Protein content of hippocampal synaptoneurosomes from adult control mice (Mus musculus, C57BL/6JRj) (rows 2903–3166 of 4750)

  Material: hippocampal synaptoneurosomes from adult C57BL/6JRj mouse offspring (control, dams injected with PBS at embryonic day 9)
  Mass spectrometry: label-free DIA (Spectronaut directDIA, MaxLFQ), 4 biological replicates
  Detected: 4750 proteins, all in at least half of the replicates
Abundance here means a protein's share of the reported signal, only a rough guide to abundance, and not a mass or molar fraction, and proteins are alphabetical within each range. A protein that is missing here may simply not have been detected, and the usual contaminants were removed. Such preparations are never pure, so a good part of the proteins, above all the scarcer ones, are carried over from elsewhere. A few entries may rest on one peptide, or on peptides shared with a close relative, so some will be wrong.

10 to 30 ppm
  ATP-binding cassette sub-family B member 10, mitochondrial (Abcb10) [Q9JI39]	annotated in: mitochondrion
  ATP-binding cassette sub-family E member 1 (Abce1) [P61222]	annotated in: cytoplasm and mitochondrion
  sn-1-specific diacylglycerol lipase ABHD11 (Abhd11) [Q8K4F5]	annotated in: mitochondrion
  Cytoplasmic aconitate hydratase (Aco1) [P28271]	annotated in: cytoplasm and cytosol
  Low molecular weight phosphotyrosine protein phosphatase (Acp1) [Q9D358]	annotated in: cytoplasm
  Proteasomal ubiquitin receptor ADRM1 (Adrm1) [Q9JKV1]	annotated in: cytoplasm and nucleus
  Adenylosuccinate lyase (Adsl) [P54822]
  1-acyl-sn-glycerol-3-phosphate acyltransferase epsilon (Agpat5) [Q9D1E8]	annotated in: endoplasmic reticulum and nucleus
  RAC-gamma serine/threonine-protein kinase (Akt3) [Q9WUA6]	annotated in: nucleus and cytoplasm
  Aldehyde dehydrogenase 1A1 (Aldh1a1) [P24549]	annotated in: cytoplasm and cytosol
  THO complex subunit 4 (Alyref) [O08583]	annotated in: nucleus and cytoplasm
  E3 ubiquitin-protein ligase AMFR (Amfr) [Q9R049]	annotated in: endoplasmic reticulum
  Anoctamin-10 (Ano10) [Q8BH79]	annotated in: cell membrane
  AP-3 complex subunit sigma-1 (Ap3s1) [Q9DCR2]	annotated in: Golgi and cytoplasmic vesicle membrane
  Brefeldin A-inhibited guanine nucleotide-exchange protein 3 (Arfgef3) [Q3UGY8]	annotated in: cytoplasmic vesicle and secretory vesicle
  Rho GTPase-activating protein 12 (Arhgap12) [Q8C0D4]
  Rho guanine nucleotide exchange factor 17 (Arhgef17) [Q80U35]
  ADP-ribosylation factor-like protein 1 (Arl1) [P61211]	annotated in: Golgi and membrane
  ADP-ribosylation factor-like protein 3 (Arl3) [Q9WUL7]	annotated in: Golgi and cytoplasm
  Aspartate beta-hydroxylase domain-containing protein 1 (Asphd1) [Q2TA57]	annotated in: membrane
  Ubiquitin-like modifier-activating enzyme ATG7 (Atg7) [Q9D906]	annotated in: cytoplasm and preautophagosomal structure
  Phospholipid-transporting ATPase IB (Atp8a2) [P98200]	annotated in: membrane and Golgi
  ATP synthase mitochondrial F1 complex assembly factor 1 (Atpaf1) [Q811I0]	annotated in: mitochondrion
  Beta-2-microglobulin (B2m) [P01887]	annotated in: secreted
  Beta-1,4-glucuronyltransferase 1 (B4gat1) [Q8BWP8]	annotated in: Golgi
  Beta-secretase 1 (Bace1) [P56818]	annotated in: cell membrane and Golgi
  Branched-chain-amino-acid aminotransferase, mitochondrial (Bcat2) [O35855]	annotated in: mitochondrion
  Branched-chain alpha-ketoacid dehydrogenase kinase (Bckdk) [O55028]	annotated in: mitochondrion
  Bcl-2-like protein 2 (Bcl2l2) [P70345]	annotated in: mitochondrion
  BET1-like protein (Bet1l) [O35153]	annotated in: Golgi
  Dual E2 ubiquitin-conjugating enzyme/E3 ubiquitin-protein ligase BIRC6 (Birc6) [O88738]	annotated in: Golgi and endosome
  Biliverdin reductase A (Blvra) [Q9CY64]	annotated in: cytoplasm and cytosol
  VWFA and cache domain-containing protein 1 (Cachd1) [Q6PDJ1]	annotated in: membrane
  Voltage-dependent calcium channel gamma-3 subunit (Cacng3) [Q9JJV5]	annotated in: membrane
  Calcyclin-binding protein (Cacybp) [Q9CXW3]	annotated in: nucleus and cytoplasm
  Calmodulin-regulated spectrin-associated protein 1 (Camsap1) [A2AHC3]	annotated in: cytoplasm and cytoskeleton
  Probable cysteine--tRNA ligase, mitochondrial (Cars2) [Q8BYM8]	annotated in: mitochondrion
  Coiled-coil domain-containing protein 85A (Ccdc85a) [Q5SP85]	annotated in: cell junction and adherens junction
  CD99 antigen-like protein 2 (Cd99l2) [Q8BIF0]	annotated in: cell membrane and cell junction
  CDC42 small effector protein 2 (Cdc42se2) [Q8BGH7]	annotated in: cytoplasm and cytoskeleton
  CUGBP Elav-like family member 4 (Celf4) [Q7TSY6]	annotated in: nucleus and cytoplasm
  Choline/ethanolaminephosphotransferase 1 (Cept1) [Q8BGS7]	annotated in: endoplasmic reticulum and nucleus
  Charged multivesicular body protein 3 (Chmp3) [Q9CQ10]	annotated in: cytoplasm and cytosol
  Chloride channel CLIC-like protein 1 (Clcc1) [Q99LI2]	annotated in: endoplasmic reticulum
  H(+)/Cl(-) exchange transporter 4 (Clcn4) [Q61418]	annotated in: early endosome membrane and late endosome membrane
  C-type lectin domain family 2 member L (Clec2l) [P0C7M9]	annotated in: membrane
  ATP-dependent clpX-like chaperone, mitochondrial (Clpx) [Q9JHS4]	annotated in: mitochondrion
  Metal transporter CNNM3 (Cnnm3) [Q32NY4]	annotated in: cell membrane
  Cytochrome c oxidase assembly factor 7 (Coa7) [Q921H9]	annotated in: mitochondrion
  COMM domain-containing protein 9 (Commd9) [Q8K2Q0]	annotated in: nucleus and cytoplasmic vesicle
  COP9 signalosome complex subunit 5 (Cops5) [O35864]	annotated in: cytoplasm and cytosol
  Carboxypeptidase M (Cpm) [Q80V42]	annotated in: cell membrane
  Copine-4 (Cpne4) [Q8BLR2]
  Oxygen-dependent coproporphyrinogen-III oxidase, mitochondrial (Cpox) [P36552]	annotated in: mitochondrion
  Cysteine-rich protein 2 (Crip2) [Q9DCT8]
  Tyrosine-protein kinase CSK (Csk) [P41241]	annotated in: cytoplasm and cell membrane
  Casein kinase I isoform alpha (Csnk1a1) [Q8BK63]	annotated in: cytoplasm and cytoskeleton
  Cullin-4B (Cul4b) [A2A432]	annotated in: cytoplasm and nucleus
  Transmembrane reductase CYB561D2 (Cyb561d2) [Q9WUE3]	annotated in: endoplasmic reticulum and cytoplasmic vesicle membrane
  Cytochrome P450 2D26 (Cyp2d26) [Q8CIM7]	annotated in: endoplasmic reticulum and microsome membrane
  Diacylglycerol lipase-beta (Daglb) [Q91WC9]	annotated in: cell membrane
  Aspartate--tRNA ligase, mitochondrial (Dars2) [Q8BIP0]	annotated in: mitochondrion
  DDB1- and CUL4-associated factor 7 (Dcaf7) [P61963]	annotated in: cytoplasm and nucleus
  Netrin receptor DCC (Dcc) [P70211]	annotated in: membrane
  ATP-dependent RNA helicase DDX19A (Ddx19a) [Q61655]	annotated in: cytoplasm and nucleus
  Derlin-1 (Derl1) [Q99J56]	annotated in: endoplasmic reticulum
  ATP-dependent RNA helicase DHX29 (Dhx29) [Q6PGC1]	annotated in: cytoplasm
  DnaJ homolog subfamily B member 1 (Dnajb1) [Q9QYJ3]	annotated in: cytoplasm and nucleus
  DnaJ homolog subfamily B member 14 (Dnajb14) [Q149L6]	annotated in: endoplasmic reticulum and nucleus
  Dedicator of cytokinesis protein 1 (Dock1) [Q8BUR4]	annotated in: cytoplasm and membrane
  Dedicator of cytokinesis protein 9 (Dock9) [Q8BIK4]	annotated in: endomembrane system
  Ephrin-B1 (Efnb1) [P52795]	annotated in: cell membrane and membrane raft
  Epidermal growth factor receptor (Egfr) [Q01279]	annotated in: cell membrane and endoplasmic reticulum
  EH domain-binding protein 1 (Ehbp1) [Q69ZW3]	annotated in: cytoplasm and membrane
  EH domain-containing protein 4 (Ehd4) [Q9EQP2]	annotated in: early endosome membrane and recycling endosome membrane
  Eukaryotic translation initiation factor 3 subunit K (Eif3k) [Q9DBZ5]	annotated in: nucleus and cytoplasm
  ELAV-like protein 3 (Elavl3) [Q60900]
  ER membrane protein complex subunit 3 (Emc3) [Q99KI3]	annotated in: endoplasmic reticulum
  Alpha-endosulfine (Ensa) [P60840]	annotated in: cytoplasm
  Ephrin type-B receptor 6 (Ephb6) [O08644]	annotated in: cell membrane and secreted
  EPM2A-interacting protein 1 (Epm2aip1) [Q8VEH5]	annotated in: endoplasmic reticulum
  Endoplasmic reticulum-Golgi intermediate compartment protein 2 (Ergic2) [Q9CR89]	annotated in: endoplasmic reticulum and Golgi
  Endoplasmic reticulum lectin 1 (Erlec1) [Q8VEH8]	annotated in: endoplasmic reticulum
  Acyl-CoA 6-desaturase (Fads2) [Q9Z0R9]	annotated in: endoplasmic reticulum
  Protein FAM98B (Fam98b) [Q80VD1]	annotated in: nucleus and cytoplasm
  Fatty acyl-CoA reductase 1 (Far1) [Q922J9]	annotated in: peroxisome
  F-box only protein 6 (Fbxo6) [Q9QZN4]	annotated in: cytoplasm
  Fibrinogen C domain-containing protein 1 (Fibcd1) [A2AV25]	annotated in: membrane
  Filamin-A (Flna) [Q8BTM8]	annotated in: cytoplasm and cell cortex
  Fragile X messenger ribonucleoprotein 1 (Fmr1) [P35922]	annotated in: cytoplasm and cytoplasmic ribonucleoprotein granule
  Formin-binding protein 1 (Fnbp1) [Q80TY0]	annotated in: cytoplasm and cytoskeleton
  Ferritin light chain 1 (Ftl1) [P29391]	annotated in: cytoplasm and cytoplasmic vesicle
  1,4-alpha-glucan-branching enzyme (Gbe1) [Q9D6Y9]
  GDNF family receptor alpha-1 (Gfra1) [P97785]	annotated in: cell membrane and Golgi
  Glutaredoxin-1 (Glrx) [Q9QUH0]	annotated in: cytoplasm
  Glucosamine-6-phosphate deaminase 1 (Gnpda1) [O88958]	annotated in: cytoplasm
  Golgin subfamily A member 5 (Golga5) [Q9QYE6]	annotated in: Golgi
  GPI-anchor transamidase component GPAA1 (Gpaa1) [Q9WTK3]	annotated in: endoplasmic reticulum
  Probable G-protein coupled receptor 162 (Gpr162) [Q3UN16]	annotated in: cell membrane
  G-protein coupled receptor-associated sorting protein 2 (Gprasp2) [Q8BUY8]
  Protein Aster-B (Gramd1b) [Q80TI0]	annotated in: endoplasmic reticulum and cell membrane
  Guanylate cyclase soluble subunit beta-1 (Gucy1b1) [O54865]	annotated in: cytoplasm
  Guanylate kinase (Guk1) [Q64520]	annotated in: photoreceptor inner segment and cytoplasm
  E3 ubiquitin-protein ligase HACE1 (Hace1) [Q3U0D9]	annotated in: Golgi and cytoplasm
  2-hydroxyacyl-CoA lyase 1 (Hacl1) [Q9QXE0]	annotated in: peroxisome
  E3 ubiquitin-protein ligase HECTD3 (Hectd3) [Q3U487]	annotated in: cytoplasm and perinuclear region
  E3 ubiquitin-protein ligase HECW2 (Hecw2) [Q6I6G8]	annotated in: cytoplasm and cytoskeleton
  High mobility group protein B1 (Hmgb1) [P63158]	annotated in: nucleus and cytoplasm
  Hydroxymethylglutaryl-CoA synthase, cytoplasmic (Hmgcs1) [Q8JZK9]	annotated in: cytoplasm
  Heterogeneous nuclear ribonucleoprotein A0 (Hnrnpa0) [Q9CX86]	annotated in: nucleus
  Heterogeneous nuclear ribonucleoprotein H (Hnrnph1) [O35737]	annotated in: nucleus and nucleoplasm
  Islet cell autoantigen 1 (Ica1) [P97411]	annotated in: cytoplasm and cytosol
  Protein-S-isoprenylcysteine O-methyltransferase (Icmt) [Q9EQK7]	annotated in: endoplasmic reticulum
  Insulin-degrading enzyme (Ide) [Q9JHR7]	annotated in: cytoplasm and cytosol
  Protein turtle homolog B (Igsf9b) [E9PZ19]	annotated in: cell membrane and postsynaptic cell membrane
  Inverted formin-2 (Inf2) [Q0GNC1]	annotated in: cytoplasm and perinuclear region
  Junctophilin-4 (Jph4) [Q80WT0]	annotated in: cell membrane and endoplasmic reticulum
  Kv channel-interacting protein 4 (Kcnip4) [Q6PHZ8]	annotated in: cell membrane and cytoplasm
  Inward rectifier potassium channel 13 (Kcnj13) [P86046]	annotated in: membrane and cell membrane
  Kinesin-like protein KIF3A (Kif3a) [P28741]	annotated in: cytoplasm and cytoskeleton
  Kinase suppressor of Ras 2 (Ksr2) [Q3UVC0]	annotated in: cytoplasm and membrane
  Probable leucine--tRNA ligase, mitochondrial (Lars2) [Q8VDC0]	annotated in: mitochondrion
  LIM and calponin homology domains-containing protein 1 (Limch1) [Q3UH68]	annotated in: cytoplasm and cytoskeleton
  G-protein coupled receptor-associated protein LMBRD2 (Lmbrd2) [Q8C561]	annotated in: cell membrane
  Protein LSM12 (Lsm12) [Q9D0R8]	annotated in: cytoplasm
  U6 snRNA-associated Sm-like protein LSm3 (Lsm3) [P62311]	annotated in: nucleus
  Ensconsin (Map7) [O88735]	annotated in: cytoplasm and perinuclear region
  Mitogen-activated protein kinase 10 (Mapk10) [Q61831]	annotated in: cytoplasm and membrane
  Microtubule-associated serine/threonine-protein kinase 1 (Mast1) [Q9R1L5]	annotated in: cell membrane and cytoplasm
  Matrilin-4 (Matn4) [O89029]	annotated in: secreted
  Muscleblind-like protein 1 (Mbnl1) [Q9JKP5]	annotated in: nucleus and cytoplasm
  Muscleblind-like protein 2 (Mbnl2) [Q8C181]	annotated in: nucleus and cytoplasm
  Membrane-bound acylglycerophosphatidylinositol O-acyltransferase MBOAT7 (Mboat7) [Q8CHK3]	annotated in: endoplasmic reticulum
  Multiple epidermal growth factor-like domains protein 9 (Megf9) [Q8BH27]	annotated in: membrane
  Glutathione S-transferase 3, mitochondrial (Mgst3) [Q9CPU4]	annotated in: mitochondrion
  Mitoguardin 2 (Miga2) [Q8BK03]	annotated in: mitochondrion
  Ubiquitin carboxyl-terminal hydrolase MINDY-2 (Mindy2) [Q6PDI6]
  Large ribosomal subunit protein uL10m (Mrpl10) [Q3TBW2]	annotated in: mitochondrion
  Large ribosomal subunit protein bL20m (Mrpl20) [Q9CQL4]	annotated in: mitochondrion
  Large ribosomal subunit protein mL40 (Mrpl40) [Q9Z2Q5]	annotated in: mitochondrion
  Large ribosomal subunit protein mL46 (Mrpl46) [Q9EQI8]	annotated in: mitochondrion
  Large ribosomal subunit protein mL62 (Mrpl58) [Q8R035]	annotated in: mitochondrion
  Large ribosomal subunit protein bL9m (Mrpl9) [Q99N94]	annotated in: mitochondrion
  Small ribosomal subunit protein uS14m (Mrps14) [Q9CR88]	annotated in: mitochondrion
  Small ribosomal subunit protein mS25 (Mrps25) [Q9D125]	annotated in: mitochondrion
  Moesin (Msn) [P26041]	annotated in: cell membrane and cytoplasm
  Cytochrome c oxidase subunit 3 (mt-Co3) [P00416]	annotated in: mitochondrion
  NADH-ubiquinone oxidoreductase chain 2 (mt-Nd2) [P03893]	annotated in: mitochondrion
  Metallothionein-2 (Mt2) [P02798]
  Protein MTSS 2 (Mtss2) [Q6P9S0]	annotated in: cytoplasm and cell projection
  Microtubule-associated tumor suppressor candidate 2 homolog (Mtus2) [Q3UHD3]	annotated in: cytoplasm and cytoskeleton
  E3 ubiquitin-protein ligase MYCBP2 (Mycbp2) [Q7TPH6]	annotated in: nucleus and cell projection
  Asparaginyl-tRNA synthetase (Nars2) [Q8BGV0]	annotated in: mitochondrion
  NEDD4 family-interacting protein 2 (Ndfip2) [Q91ZP6]	annotated in: endosome membrane and Golgi
  Protein kinase C-binding protein NELL2 (Nell2) [Q61220]	annotated in: secreted
  Neudesin (Nenf) [Q9CQ45]	annotated in: secreted and extracellular space
  Na(+)/H(+) exchange regulatory cofactor NHE-RF2 (Nherf2) [Q9JHL1]	annotated in: endomembrane system and nucleus
  Deaminated glutathione amidase (Nit1) [Q8VDK1]	annotated in: mitochondrion and cytoplasm
  Nucleoside diphosphate kinase 3 (Nme3) [Q9WV85]	annotated in: mitochondrion and cytoplasm
  Neural proliferation differentiation and control protein 1 (Npdc1) [Q64322]	annotated in: membrane
  Nuclear protein localization protein 4 homolog (Nploc4) [P60670]	annotated in: cytoplasm and cytosol
  Neuritin (Nrn1) [Q8CFV4]	annotated in: cell membrane and synapse
  Protein OSCP1 (Oscp1) [Q8BHW2]	annotated in: basal cell membrane
  Serine/threonine-protein kinase PAK 2 (Pak2) [Q8CIN4]	annotated in: cytoplasm and nucleus
  Palmdelphin (Palmd) [Q9JHU2]	annotated in: cytoplasm and cell projection
  Programmed cell death protein 5 (Pdcd5) [P56812]
  Prefoldin subunit 2 (Pfdn2) [O70591]	annotated in: nucleus and cytoplasm
  14 kDa phosphohistidine phosphatase (Phpt1) [Q9DAK9]	annotated in: cytoplasm
  PRKCA-binding protein (Pick1) [Q62083]	annotated in: cytoplasm and perinuclear region
  GPI-anchor transamidase (Pigk) [Q9CXY9]	annotated in: endoplasmic reticulum
  1-phosphatidylinositol 4,5-bisphosphate phosphodiesterase eta-2 (Plch2) [A2AP18]	annotated in: cytoplasm and cell membrane
  Phospholipid phosphatase 1 (Plpp1) [Q61469]	annotated in: cell membrane and apical cell membrane
  Plexin domain-containing protein 1 (Plxdc1) [Q91ZV7]	annotated in: cell membrane and cell junction
  Plexin-A2 (Plxna2) [P70207]	annotated in: cell membrane
  Protein phosphatase methylesterase 1 (Ppme1) [Q8BVQ5]
  Protein phosphatase 1 regulatory subunit 12C (Ppp1r12c) [Q3UMT1]	annotated in: cytoplasm and cytoskeleton
  Protein phosphatase 1 regulatory subunit 1A (Ppp1r1a) [Q9ERT9]
  Serine/threonine-protein phosphatase 2A 55 kDa regulatory subunit B gamma isoform (Ppp2r2c) [Q8BG02]
  Serine/threonine-protein phosphatase 6 regulatory subunit 2 (Ppp6r2) [Q8R3Q2]	annotated in: cytoplasm
  Phosphatidylinositol 3,4,5-trisphosphate-dependent Rac exchanger 1 protein (Prex1) [Q69ZK0]	annotated in: cytoplasm and cytosol
  Pre-mRNA-processing factor 19 (Prpf19) [Q99KP6]	annotated in: nucleus and nucleoplasm
  Protein PRRC2B (Prrc2b) [Q7TPM1]
  Protein PRRC2C (Prrc2c) [Q3TLH4]	annotated in: cytoplasm and stress granule
  Prostamide/prostaglandin F synthase (Prxl2b) [Q9DB60]	annotated in: cytoplasm and cytosol
  26S proteasome non-ATPase regulatory subunit 12 (Psmd12) [Q9D8W5]
  Receptor-type tyrosine-protein phosphatase gamma (Ptprg) [Q05909]	annotated in: membrane
  Synaptic plasticity regulator PANTS (Q3U595)	annotated in: synapse and synaptic cleft
  Uncharacterized protein C1orf21 homolog (Q8K207)
  Ras-related protein Rab-13 (Rab13) [Q9DD03]	annotated in: cell membrane and cytoplasmic vesicle membrane
  GEL complex subunit OPTI (Rab5if) [Q9CQT9]	annotated in: endoplasmic reticulum and mitochondrion
  Rab-like protein 6 (Rabl6) [Q5U3K5]	annotated in: nucleus and cytoplasm
  Ral GTPase-activating protein subunit beta (Ralgapb) [Q8BQZ4]
  Probable arginine--tRNA ligase, mitochondrial (Rars2) [Q3U186]	annotated in: mitochondrion
  RAS guanyl-releasing protein 1 (Rasgrp1) [Q9Z1S3]	annotated in: cytoplasm and cytosol
  RNA-binding protein 14 (Rbm14) [Q8C2Q3]	annotated in: nucleus and nucleolus
  Retinol dehydrogenase 13 (Rdh13) [Q8CEE7]	annotated in: mitochondrion
  RELT-like protein 2 (Rell2) [Q8BRJ3]	annotated in: cell membrane
  Reelin (Reln) [Q60841]	annotated in: secreted and extracellular space
  Rho-related GTP-binding protein RhoC (Rhoc) [Q62159]	annotated in: cell membrane and cleavage furrow
  RING finger protein 112 (Rnf112) [Q96DY5]	annotated in: membrane and cytoplasm
  E3 ubiquitin-protein ligase RNF126 (Rnf126) [Q91YL2]	annotated in: cytoplasm and nucleus
  E3 ubiquitin ligase Rnf157 (Rnf157) [Q3TEL6]	annotated in: cytoplasm
  Roundabout homolog 1 (Robo1) [O89026]	annotated in: cell membrane and cell projection
  Ribosomal protein S6 kinase alpha-1 (Rps6ka1/Rps6ka3/Rps6ka2) [P18653]	annotated in: nucleus and cytoplasm
  RUS family member 1 (Rusf1) [Q91W34]	annotated in: membrane
  Sphingosine 1-phosphate receptor 1 (S1pr1) [O08530]	annotated in: cell membrane and endosome
  SR-related and CTD-associated factor 8 (Scaf8) [Q6DID3]	annotated in: nucleus
  Protein scribble homolog (Scrib) [Q80U72]	annotated in: cell membrane and cell junction
  Syndecan-3 (Sdc3) [Q64519]	annotated in: cell membrane
  Stromal cell-derived factor 2 (Sdf2) [Q9DCT5]	annotated in: secreted
  Protein transport protein Sec61 subunit alpha isoform 1 (Sec61a1) [P61620]	annotated in: endoplasmic reticulum
  Semaphorin-4B (Sema4b) [Q62179]	annotated in: membrane
  Alpha-1-antitrypsin 1-1 (Serpina1a/Serpina1b/Serpina1c/…) [P07758]	annotated in: secreted
  Glia-derived nexin (Serpine2) [Q07235]	annotated in: secreted and extracellular space
  SH2 domain-containing protein 5 (Sh2d5) [Q8JZW5]	annotated in: postsynaptic density
  Solute carrier family 12 member 9 (Slc12a9) [Q99MR3]	annotated in: cell membrane and lysosome
  Na(+)/citrate cotransporter (Slc13a5) [Q67BT3]	annotated in: cell membrane
  Electrogenic aspartate/glutamate antiporter SLC25A13, mitochondrial (Slc25a13) [Q9QXX4]	annotated in: mitochondrion
  Mitochondrial adenyl nucleotide antiporter SLC25A24 (Slc25a24) [Q8BMD8]	annotated in: mitochondrion
  Solute carrier family 25 member 33 (Slc25a33) [Q3TZX3]	annotated in: mitochondrion
  Large neutral amino acids transporter small subunit 4 (Slc43a2) [Q8CGA3]	annotated in: cell membrane and basolateral cell membrane
  Small integral membrane protein 1 (Smim1) [P0C8K7]	annotated in: cell membrane
  Synaptosomal-associated protein 23 (Snap23) [O09044]	annotated in: cell membrane and synapse
  Sorting nexin-4 (Snx4) [Q91YJ2]	annotated in: early endosome and early endosome membrane
  A-kinase anchor protein SPHKAP (Sphkap) [Q6NSW3]	annotated in: cytoplasm
  Spondin-1 (Spon1) [Q8VCC9]	annotated in: secreted and extracellular space
  STARD3 N-terminal-like protein (Stard3nl) [Q9DCI3]	annotated in: late endosome membrane
  Double-stranded RNA-binding protein Staufen homolog 2 (Stau2) [Q8CJ67]	annotated in: cytoplasm and nucleus
  Syntaxin-17 (Stx17) [Q9D0I4]	annotated in: endoplasmic reticulum and smooth endoplasmic reticulum membrane
  Syntaxin-6 (Stx6) [Q9JKK1]	annotated in: Golgi and recycling endosome membrane
  Syntaxin-8 (Stx8) [O88983]	annotated in: membrane
  Succinate--CoA ligase [GDP-forming] subunit beta, mitochondrial (Suclg2) [Q9Z2I8]	annotated in: mitochondrion
  Synapse differentiation-inducing gene protein 1 (Syndig1) [A2ANU3]	annotated in: cell membrane and early endosome membrane
  Synaptotagmin-6 (Syt6) [Q9R0N8]	annotated in: cytoplasmic vesicle and secretory vesicle
  Transmembrane anterior posterior transformation protein 1 (Tapt1) [Q4VBD2]	annotated in: cytoplasm and cytoskeleton
  Threonine--tRNA ligase 1, cytoplasmic (Tars1) [Q9D0R2]	annotated in: cytoplasm
  Tax1-binding protein 1 homolog (Tax1bp1) [Q3UKC1]	annotated in: cytoplasm and mitochondrion
  TBC1 domain family member 20 (Tbc1d20) [Q9D9I4]	annotated in: membrane
  Calcineurin B homologous protein 3 (Tesc) [Q9JKL5]	annotated in: nucleus and cytoplasm
  Testis-expressed protein 264 homolog (Tex264) [E9Q137]	annotated in: endoplasmic reticulum and cytoplasmic vesicle
  Dimethyladenosine transferase 1, mitochondrial (Tfb1m) [Q8JZM0]	annotated in: mitochondrion
  Transcription factor EB (Tfeb) [Q9R210]	annotated in: nucleus and cytoplasm
  Tomoregulin-1 (Tmeff1) [Q6PFE7]	annotated in: cell membrane
  Transmembrane protein 47 (Tmem47) [Q9JJG6]	annotated in: membrane and cell junction
  Transmembrane and ubiquitin-like domain-containing protein 1 (Tmub1) [Q9JMG3]	annotated in: membrane and postsynaptic cell membrane
  Trafficking protein particle complex subunit 5 (Trappc5) [Q9CQA1]	annotated in: Golgi and endoplasmic reticulum
  CCA tRNA nucleotidyltransferase 1, mitochondrial (Trnt1) [Q8K1J6]	annotated in: mitochondrion and cytoplasm
  Transient receptor potential cation channel subfamily V member 2 (Trpv2) [Q9WTR1]	annotated in: cell membrane and cytoplasm
  Thiosulfate sulfurtransferase (Tst) [P52196]	annotated in: mitochondrion
  Tubulin gamma-1 chain (Tubg1/Tubg2) [P83887]	annotated in: cytoplasm and cytoskeleton
  Vitamin K epoxide reductase complex subunit 1-like protein 1 (Vkorc1l1) [Q6TEK5]	annotated in: endoplasmic reticulum
  Syndetin (Vps50) [Q8CI71]	annotated in: recycling endosome and membrane
  WD repeat and FYVE domain-containing protein 3 (Wdfy3) [Q6VNB8]	annotated in: nucleus and cytoplasm
  Serine/threonine-protein kinase WNK1 (Wnk1) [P83741]	annotated in: cytoplasm and nucleus
  Protein KIBRA (Wwc1) [Q5SXA9]	annotated in: cytoplasm and perinuclear region
  XK-related protein 7 (Xkr7) [Q5GH64]	annotated in: cell membrane
  Exportin-5 (Xpo5) [Q924C1]	annotated in: nucleus and cytoplasm
  Xyloside xylosyltransferase 1 (Xxylt1) [Q3U4G3]	annotated in: endoplasmic reticulum
  Protein yippee-like 5 (Ypel5) [P62700]	annotated in: nucleus and cytoplasm
  YTH domain-containing family protein 3 (Ythdf3) [Q8BYK6]	annotated in: cytoplasm and cytosol
  Palmitoyltransferase ZDHHC17 (Zdhhc17) [Q80TN5]	annotated in: Golgi and cytoplasmic vesicle membrane
  CAAX prenyl protease 1 homolog (Zmpste24) [Q80W54]	annotated in: endoplasmic reticulum and nucleus
  Outer kinetochore KNL1 complex subunit ZWINT (Zwint) [Q9CQU5]	annotated in: nucleus and chromosome
  Zinc finger ZZ-type and EF-hand domain-containing protein 1 (Zzef1) [Q5SSH7]